== ATP1B3 (Sodium/potassium-transporting ATPase subunit beta-3), Gallus gallus ==

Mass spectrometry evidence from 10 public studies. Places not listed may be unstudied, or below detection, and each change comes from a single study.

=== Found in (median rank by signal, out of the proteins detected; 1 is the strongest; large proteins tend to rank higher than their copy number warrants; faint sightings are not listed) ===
  brain [no. 260 of 6300 (1 study)]
  bursa of Fabricius (Gallus gallus with Reticuloendotheliosis virus) [no. 600 of 5600 (1 study)]
  embryonic fibroblasts [no. 470 of 2300 (1 study)]
  chondrogenic micromass culture [no. 960 of 5900 (1 study)]
  DF-1 cells [no. 720 of 2800 (1 study)]
  DT40 cells [no. 990 of 5100 (2 studies, 760 to 1200)]
  DF-1 cells (Gallus gallus with Infectious bursal disease virus) [no. 1000 of 2900 (1 study)]
  midbrain [no. 1800 of 5800 (1 study)]
  liver [no. 2700 of 5300 (1 study)]

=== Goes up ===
  day 15 vs day 1 of chondrogenic culture — chondrogenic micromass cultures from chicken embryonic limb bud chondroprogenitor cells — 2x (n=3)
  day 6 vs day 1 of chondrogenic culture — chondrogenic micromass cultures from chicken embryonic limb bud chondroprogenitor cells — 1.7x (n=3)

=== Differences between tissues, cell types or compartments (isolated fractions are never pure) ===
  migrasomes (collagen) vs cell body — Gallus gallus embryo cells — 3.8x higher (n=3)
  migrasomes (trypsin) vs cell body — Gallus gallus embryo cells — 3x higher (n=2)